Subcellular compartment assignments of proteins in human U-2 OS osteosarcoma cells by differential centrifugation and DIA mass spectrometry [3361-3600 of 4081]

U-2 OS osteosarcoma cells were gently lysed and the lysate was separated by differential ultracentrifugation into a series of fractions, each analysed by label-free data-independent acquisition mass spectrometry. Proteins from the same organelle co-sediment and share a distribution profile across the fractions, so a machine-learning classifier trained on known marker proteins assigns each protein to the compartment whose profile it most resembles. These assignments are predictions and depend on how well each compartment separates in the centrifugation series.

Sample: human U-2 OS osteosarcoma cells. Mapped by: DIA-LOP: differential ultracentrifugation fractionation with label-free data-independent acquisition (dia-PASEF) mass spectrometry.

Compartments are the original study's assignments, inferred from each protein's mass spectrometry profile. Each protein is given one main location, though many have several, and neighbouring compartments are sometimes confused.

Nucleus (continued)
RPS6KB2, Ribosomal protein S6 kinase beta-2
RRP1, Ribosomal RNA processing protein 1 homolog A
RRP12, RRP12-like protein
RRP15, RRP15-like protein
RRP1B, Ribosomal RNA processing protein 1 homolog B
RRP36, Ribosomal RNA processing protein 36 homolog
RRP7A, Ribosomal RNA-processing protein 7 homolog A
RRP8, Ribosomal RNA-processing protein 8
RRP9, U3 small nucleolar RNA-interacting protein 2
RRS1, Ribosome biogenesis regulatory protein homolog
RSBN1, Lysine-specific demethylase 9
RSBN1L, Lysine-specific demethylase RSBN1L
RSL1D1, Ribosomal L1 domain-containing protein 1
RSRC1, Serine/Arginine-related protein 53
RSRC2, Arginine/serine-rich coiled-coil protein 2
RTCA, RNA 3'-terminal phosphate cyclase
RTRAF, RNA transcription, translation and transport factor protein
RUSC1, AP-4 complex accessory subunit RUSC1
RUSC2, AP-4 complex accessory subunit RUSC2; annotated in UniProt as cytoplasm and cytosol
SAC3D1, SAC3 domain-containing protein 1; annotated in UniProt as cytoplasm and cytoskeleton
SACS, Sacsin; annotated in UniProt as cytoplasm
SAFB, Scaffold attachment factor B1
SAFB2, Scaffold attachment factor B2
SAGE1, Sarcoma antigen 1
SAMD4A, Protein Smaug homolog 1; annotated in UniProt as cytoplasm and cell projection
SAMD4B, Protein Smaug homolog 2
SAMD9, Sterile alpha motif domain-containing protein 9; annotated in UniProt as cytoplasm
SAP130, Histone deacetylase complex subunit SAP130
SAP18, Histone deacetylase complex subunit SAP18
SAP30, Histone deacetylase complex subunit SAP30
SARNP, SAP domain-containing ribonucleoprotein
SART1, U4/U6.U5 tri-snRNP-associated protein 1
SASS6, Spindle assembly abnormal protein 6 homolog; annotated in UniProt as cytoplasm and cytoskeleton
SAV1, Protein salvador homolog 1
SBDS, Ribosome maturation protein SBDS
SBF1, Myotubularin-related protein 5; annotated in UniProt as cytoplasm and perinuclear region
SBF2, Myotubularin-related protein 13; annotated in UniProt as cytoplasm and perinuclear region
SCAF1, Splicing factor, arginine/serine-rich 19
SCAF11, Protein SCAF11
SCAF4, SR-related and CTD-associated factor 4
SCAF8, SR-related and CTD-associated factor 8
SCML2, Sex comb on midleg-like protein 2
SCRIB, SCRIB overlapping open reading frame protein
SCYL1, N-terminal kinase-like protein
SELENOH, Selenoprotein H
SENP3, Sentrin-specific protease 3
SENP6, Sentrin-specific protease 6
SETD2, Histone-lysine N-methyltransferase SETD2
SETX, Probable helicase senataxin
SF1, Splicing factor 1
SF3A1, Splicing factor 3A subunit 1
SF3A2, Splicing factor 3A subunit 2
SF3A3, Splicing factor 3A subunit 3
SF3B1, Splicing factor 3B subunit 1
SF3B2, Splicing factor 3B subunit 2
SF3B3, Splicing factor 3B subunit 3
SF3B4, Splicing factor 3B subunit 4
SF3B5, Splicing factor 3B subunit 5
SF3B6, Splicing factor 3B subunit 6
SFPQ, Splicing factor, proline- and glutamine-rich
SFSWAP, Splicing factor, suppressor of white-apricot homolog
SGF29, SAGA-associated factor 29
SH3BP1, SH3 domain-binding protein 1
SH3D19, SH3 domain-containing protein 19
SH3KBP1, SH3 domain-containing kinase-binding protein 1; annotated in UniProt as cytoplasm and cytoskeleton
SH3PXD2B, SH3 and PX domain-containing protein 2B; annotated in UniProt as cytoplasm and cell projection
SH3RF1, E3 ubiquitin-protein ligase SH3RF1; annotated in UniProt as cytoplasm and perinuclear region
SH3RF3, E3 ubiquitin-protein ligase SH3RF3
SHKBP1, SH3KBP1-binding protein 1; annotated in UniProt as lysosome
SIN3A, Paired amphipathic helix protein Sin3a
SIN3B, Paired amphipathic helix protein Sin3b
SINHCAF, SIN3-HDAC complex-associated factor
SKA1, SKA complex subunit 1
SKA2, Spindle and kinetochore-associated protein 2
SKA3, Spindle and kinetochore-associated protein 3
SKIC2, Superkiller complex protein 2
SKIC3, Superkiller complex protein 3
SKIC8, Superkiller complex protein 8
SLFN5, Schlafen family member 5
SLTM, SAFB-like transcription modulator
SLU7, Pre-mRNA-splicing factor SLU7
SLX9, Ribosome biogenesis protein SLX9 homolog
SMAD1, Mothers against decapentaplegic homolog 1
SMARCAL1, SWI/SNF-related matrix-associated actin-dependent regulator of chromatin subfamily A-like protein 1
SMC1A, Structural maintenance of chromosomes protein 1A
SMC2, Structural maintenance of chromosomes protein 2
SMC3, Structural maintenance of chromosomes protein 3
SMC4, Structural maintenance of chromosomes protein 4
SMG1, Serine/threonine-protein kinase SMG1
SMG5, Nonsense-mediated mRNA decay factor SMG5
SMG6, Telomerase-binding protein EST1A
SMG7, Nonsense-mediated mRNA decay factor SMG7
SMG8, Nonsense-mediated mRNA decay factor SMG8
SMG9, Nonsense-mediated mRNA decay factor SMG9
SMN1, Survival motor neuron protein
SMNDC1, Survival of motor neuron-related-splicing factor 30
SMTN, Smoothelin; annotated in UniProt as cytoplasm and cytoskeleton
SMU1, WD40 repeat-containing protein SMU1
SMURF2, E3 ubiquitin-protein ligase SMURF2
SNIP1, Smad nuclear-interacting protein 1
SNRNP200, U5 small nuclear ribonucleoprotein 200 kDa helicase
SNRNP27, U4/U6.U5 small nuclear ribonucleoprotein 27 kDa protein
SNRNP40, U5 small nuclear ribonucleoprotein 40 kDa protein
SNRNP70, U1 small nuclear ribonucleoprotein 70 kDa
SNRPA, U1 small nuclear ribonucleoprotein A
SNRPA1, U2 small nuclear ribonucleoprotein A'
SNRPB, Small nuclear ribonucleoprotein-associated proteins B and B'
SNRPB2, U2 small nuclear ribonucleoprotein B''
SNRPC, U1 small nuclear ribonucleoprotein C
SNRPD1, Small nuclear ribonucleoprotein Sm D1
SNRPD2, Small nuclear ribonucleoprotein Sm D2
SNRPD3, Small nuclear ribonucleoprotein Sm D3
SNRPE, Small nuclear ribonucleoprotein E
SNRPF, Small nuclear ribonucleoprotein F
SNRPG, Small nuclear ribonucleoprotein G
SNU13, NHP2-like protein 1
SNW1, SNW domain-containing protein 1
SON, Protein SON
SORBS3, Vinexin
SOS1, Son of sevenless homolog 1
SPATA2, Spermatogenesis-associated protein 2
SPATS2L, SPATS2-like protein
SPICE1, Spindle and centriole-associated protein 1; annotated in UniProt as cytoplasm and cytoskeleton
SPIN1, Spindlin-1
SPINDOC, Spindlin interactor and repressor of chromatin-binding protein
SPIRE1, Protein spire homolog 1; annotated in UniProt as cytoplasm and cytoskeleton
SPOUT1, 28S rRNA (uridine-N(3))-methyltransferase
SPTY2D1, Protein SPT2 homolog
SRCIN1, SRC kinase signaling inhibitor 1; annotated in UniProt as cytoplasm and cytoskeleton
SREK1, Splicing regulatory glutamine/lysine-rich protein 1
SRFBP1, Serum response factor-binding protein 1; annotated in UniProt as cytoplasm and perinuclear region
SRGAP1, SLIT-ROBO Rho GTPase-activating protein 1
SRPK1, SRSF protein kinase 1
SRPK2, SRSF protein kinase 2
SRRM1, Serine/arginine repetitive matrix protein 1
SRSF1, Serine/arginine-rich splicing factor 1
SRSF10, Serine/arginine-rich splicing factor 10
SRSF11, Serine/arginine-rich splicing factor 11
SRSF3, Serine/arginine-rich splicing factor 3
SRSF4, Serine/arginine-rich splicing factor 4
SRSF7, Serine/arginine-rich splicing factor 7
SRSF9, Serine/arginine-rich splicing factor 9
SS18L2, SS18-like protein 2
SSBP4, Single-stranded DNA-binding protein 4
STARD13, StAR-related lipid transfer protein 13; annotated in UniProt as cytoplasm and membrane
STAT2, Signal transducer and activator of transcription 2
STAU1, Double-stranded RNA-binding protein Staufen homolog 1; annotated in UniProt as cytoplasm and rough endoplasmic reticulum
STAU2, Double-stranded RNA-binding protein Staufen homolog 2
STK33, Serine/threonine-protein kinase 33; annotated in UniProt as cytoplasm and cytoskeleton
STRBP, Spermatid perinuclear RNA-binding protein; annotated in UniProt as cytoplasm
SUFU, Suppressor of fused homolog
SUGP1, SURP and G-patch domain-containing protein 1
SUGP2, SURP and G-patch domain-containing protein 2
SURF6, Surfeit locus protein 6
SVIL, Supervillin; annotated in UniProt as cell membrane and cytoplasm
SYDE1, Rho GTPase-activating protein SYDE1
SYF2, Pre-mRNA-splicing factor SYF2
SYMPK, Symplekin
SYNCRIP, Heterogeneous nuclear ribonucleoprotein Q
SYNJ1, Synaptojanin-1; annotated in UniProt as cytoplasm and perinuclear region
SYNJ2, Synaptojanin-2; annotated in UniProt as cytoplasm and cell membrane
SYNPO, Synaptopodin; annotated in UniProt as cytoplasm and cytoskeleton
SZT2, KICSTOR complex protein SZT2; annotated in UniProt as lysosome and peroxisome
TAB2, TGF-beta-activated kinase 1 and MAP3K7-binding protein 2; annotated in UniProt as membrane and endosome membrane
TAB3, TGF-beta-activated kinase 1 and MAP3K7-binding protein 3
TADA3, Transcriptional adapter 3
TAF10, Transcription initiation factor TFIID subunit 10
TAF15, TATA-binding protein-associated factor 2N
TAF1C, TATA box-binding protein-associated factor RNA polymerase I subunit C
TAF2, Transcription initiation factor TFIID subunit 2
TAF6, Transcription initiation factor TFIID subunit 6
TAF8, Transcription initiation factor TFIID subunit 8
TAF9, Transcription initiation factor TFIID subunit 9
TANC1, Protein TANC1; annotated in UniProt as postsynaptic density
TANC2, Protein TANC2; annotated in UniProt as cell projection and dendritic spine
TANK, TRAF family member-associated NF-kappa-B activator; annotated in UniProt as cytoplasm
TARBP2, RISC-loading complex subunit TARBP2
TARDBP, TAR DNA-binding protein 43
TASOR, Protein TASOR
TATDN2, 3'-5' RNA nuclease TATDN2
TBC1D1, TBC1 domain family member 1
TBC1D7, TBC1 domain family member 7; annotated in UniProt as lysosome and cytoplasmic vesicle
TBCK, TBC domain-containing protein kinase-like protein; annotated in UniProt as cytoplasm and cytoskeleton
TBL1X, F-box-like/WD repeat-containing protein TBL1X
TBL1XR1, F-box-like/WD repeat-containing protein TBL1XR1
TBL3, Transducin beta-like protein 3
TCERG1, Transcription elongation regulator 1
TCF12, Transcription factor 12
TCF4, Transcription factor 4
TDRD3, Tudor domain-containing protein 3
TDRD7, Tudor domain-containing protein 7; annotated in UniProt as cytoplasm
TEDC1, Tubulin epsilon and delta complex protein 1; annotated in UniProt as cell projection and cilium
TENT4B, Terminal nucleotidyltransferase 4B
TEP1, Telomerase protein component 1
TEX10, Testis-expressed protein 10
TFDP1, Transcription factor Dp-1
TFIP11, Tuftelin-interacting protein 11
TFPT, TCF3 fusion partner
TGIF2LX, Homeobox protein TGIF2LX
THOC1, THO complex subunit 1
THOC2, THO complex subunit 2
THOC5, THO complex subunit 5
THOC6, THO complex subunit 6
THOC7, THO complex subunit 7
THRAP3, Thyroid hormone receptor-associated protein 3
TIA1, Cytotoxic granule associated RNA binding protein TIA1
TIAL1, Nucleolysin TIAR
TLK1, Serine/threonine-protein kinase tousled-like 1
TLK2, Serine/threonine-protein kinase tousled-like 2
TMA16, Translation machinery-associated protein 16
TMEM183A, Transmembrane protein 183A; annotated in UniProt as membrane
TNRC18, Trinucleotide repeat-containing gene 18 protein
TNRC6B, Trinucleotide repeat-containing gene 6B protein; annotated in UniProt as cytoplasm and p-body
TNS2, Tensin-2; annotated in UniProt as cell junction and focal adhesion
TOE1, Target of EGR1 protein 1
TONSL, Tonsoku-like protein
TOP3B, DNA topoisomerase 3-beta-1
TOX4, TOX high mobility group box family member 4
TP53BP2, Apoptosis-stimulating of p53 protein 2
TPP2, Tripeptidyl-peptidase 2
TPR, Nucleoprotein TPR
TPX2, Targeting protein for Xklp2
TRA2A, Transformer-2 protein homolog alpha
TRA2B, Transformer-2 protein homolog beta
TRAF4, TNF receptor-associated factor 4
TRIM11, E3 ubiquitin-protein ligase TRIM11
TRIM22, E3 ubiquitin-protein ligase TRIM22
TRIM24, Transcription intermediary factor 1-alpha
TRIM25, E3 ubiquitin/ISG15 ligase TRIM25
TRIM27, Zinc finger protein RFP
TRIM3, Tripartite motif-containing protein 3; annotated in UniProt as cytoplasm and early endosome
TRIM56, E3 ubiquitin-protein ligase TRIM56; annotated in UniProt as cytoplasm
TRIO, Triple functional domain protein; annotated in UniProt as cytoplasm and cell projection
TRIP10, Cdc42-interacting protein 4; annotated in UniProt as cytoplasm and cytoskeleton
TRIP12, E3 ubiquitin-protein ligase TRIP12
TRIP4, Activating signal cointegrator 1
TRIR, Telomerase RNA component interacting RNase
TRMT1L, tRNA (guanine(27)-N(2))-dimethyltransferase
TRO, Trophinin
TSC2, Tuberin; annotated in UniProt as lysosome and cytoplasm